## PSMB7 Proteasome subunit beta, Macaca mulatta

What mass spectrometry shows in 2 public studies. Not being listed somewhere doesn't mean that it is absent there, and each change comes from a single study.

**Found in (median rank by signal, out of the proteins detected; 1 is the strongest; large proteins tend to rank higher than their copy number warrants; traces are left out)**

facial skin — #790 of 3400 (1 study)
pituitary gland — #1200 of 7200 (1 study)
fallopian tube — #1100 of 6400 (1 study)
stomach — #1200 of 6600 (1 study)
seminal plasma — #600 of 1600 (1 study)
liver — #1000 of 4900 (1 study)
ovary — #1000 of 4400 (1 study)
heart — #880 of 3300 (1 study)
frontal pole — #1200 of 6000 (1 study)
thymus — #1300 of 6800 (1 study)
spleen — #1300 of 6400 (1 study)
superior temporal gyrus — #1300 of 6000 (1 study)
femoral vein — #960 of 3300 (1 study)
hypothalamus — #1300 of 6100 (1 study)
pancreas — #1300 of 5300 (1 study)
supramarginal gyrus — #1400 of 6200 (1 study)
thyroid gland — #1300 of 5000 (1 study)
skeletal muscle — #880 of 2000 (1 study)
femoral artery — #1100 of 3500 (1 study)
duodenum — #1600 of 5900 (1 study)
cecum — #1800 of 6500 (1 study)
adrenal gland — #2500 of 7100 (1 study)
uterus — #2400 of 4800 (1 study)
skin of back — #2500 of 5300 (1 study)
kidney — #2800 of 5900 (1 study)
carotid artery — #2500 of 4500 (1 study)
aortic arch — #2800 of 4800 (1 study)
lung — #3400 of 6200 (1 study)
hippocampus — #3500 of 5800 (1 study)